Title: Streptomyces coelicolor SCO4961 MarR-family transcriptional regulator

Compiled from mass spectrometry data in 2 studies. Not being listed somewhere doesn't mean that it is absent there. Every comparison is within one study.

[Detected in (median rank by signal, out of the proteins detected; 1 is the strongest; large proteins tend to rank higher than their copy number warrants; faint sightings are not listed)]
* cultured cells: #950 of 2100 (2 studies, 680 to 1200)

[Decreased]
* strain 2H1I vs wild type — Streptomyces coelicolor colonies grown on SFM agar — 1.8-fold (n=3)
* strain 8H1B vs wild type — Streptomyces coelicolor colonies grown on SFM agar — 1.6-fold (n=3)
* strain 9H1A vs wild type — Streptomyces coelicolor colonies grown on SFM agar — 2.2-fold (n=3)